Protein MOTHER of FT and TFL1 (MFT), Arabidopsis thaliana

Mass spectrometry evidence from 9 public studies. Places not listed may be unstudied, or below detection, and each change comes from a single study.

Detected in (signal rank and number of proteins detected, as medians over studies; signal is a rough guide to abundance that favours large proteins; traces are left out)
  seed	no. 370 of 1400 (3 studies, 330 to 440)
  dry seed	no. 560 of 2800 (1 study)
  seedling	no. 2200 of 4900 (3 studies, 2200 to 3400)

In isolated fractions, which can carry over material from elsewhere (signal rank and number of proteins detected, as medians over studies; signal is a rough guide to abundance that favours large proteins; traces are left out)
  seed, monosomes	no. 810 of 6300 (1 study)
  seed, polysomes	no. 1900 of 6400 (1 study)

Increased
  seeds of Arabidopsis thaliana accession Cvi-0 vs seeds of Arabidopsis thaliana accession Col-0; Cvi-0 vs Col-0, imbibed seeds, monosomal fraction: 2.5-fold (n=3)
  Arabidopsis thaliana plants; nitrogen starvation vs control with nitrogen, in atg5 knockout: 1.8-fold (n=4)
  Arabidopsis thaliana plants; nitrogen starvation vs control with nitrogen, in atg7 knockout: 2.2-fold (n=4)

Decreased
  whole seedlings of Arabidopsis thaliana Col-0 grown 3 days in the dark; 24 h white light vs 0 h (etiolated): 2.3-fold (n=3)
  whole seedlings of Arabidopsis thaliana Col-0 grown 3 days in the dark; 48 h white light vs 0 h (etiolated): 3.5-fold (n=3)
  whole seedlings of Arabidopsis thaliana Col-0 grown 3 days in the dark; 72 h white light vs 0 h (etiolated): 6-fold (n=3)
  whole seedlings of Arabidopsis thaliana Col-0 grown 3 days in the dark; 96 h white light vs 0 h (etiolated): 5.1-fold (n=3)
  3-day-old Arabidopsis thaliana seedlings; heterozygous uS10c deletion vs wild type: 7-fold (n=3)
  3-day-old Arabidopsis thaliana seedlings; bpg2 mutant with heterozygous uS10c deletion vs wild type: 7.9-fold (n=3)
  8-day-old dark-grown seedlings of Arabidopsis thaliana; lon1-1 mutant vs wild type Col-0: 1.6-fold (n=3)